**Effect of extracellular SARS-CoV-2 ORF8 on unpolarized human macrophages at 12 h**

ORF8 is a SARS-CoV-2 accessory protein that is secreted from infected cells and can act on neighbouring immune cells. Unpolarized (M0) macrophages, derived from blood monocytes with M-CSF, were exposed to purified ORF8 protein at 1 µg/mL or mock-treated for 12 h.

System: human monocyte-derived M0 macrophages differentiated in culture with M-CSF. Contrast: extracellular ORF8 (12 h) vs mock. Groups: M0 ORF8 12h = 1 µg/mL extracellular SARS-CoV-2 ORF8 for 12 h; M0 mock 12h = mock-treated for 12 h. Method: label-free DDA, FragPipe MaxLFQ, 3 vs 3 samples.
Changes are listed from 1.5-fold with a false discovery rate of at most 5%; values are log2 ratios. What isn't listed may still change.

Of 4174 proteins tested, 4 were higher and 1 lower in “M0 ORF8 12h” than in “M0 mock 12h”.

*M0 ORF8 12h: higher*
- CYP1B1 Cytochrome P450 1B1 — +2.1, 3/3 agree
- SLAMF8 SLAM family member 8 — +1.8, 3/3 agree
- MMP9 Matrix metalloproteinase-9 — +1.4, 3/3 agree
- MMP14 Matrix metalloproteinase-14 — +0.7, 3/3 agree

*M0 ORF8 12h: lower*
- NIF3L1 NIF3-like protein 1 — -0.7, 3/3 agree

The increases concern cytochrome P450 1B1, SLAMF8 and the matrix metalloproteinases MMP9 and MMP14, proteins linked to tissue remodelling and xenobiotic metabolism. Several of them are also raised when macrophages are activated by inflammatory stimuli, which is worth keeping in mind when attributing the effect to ORF8 itself.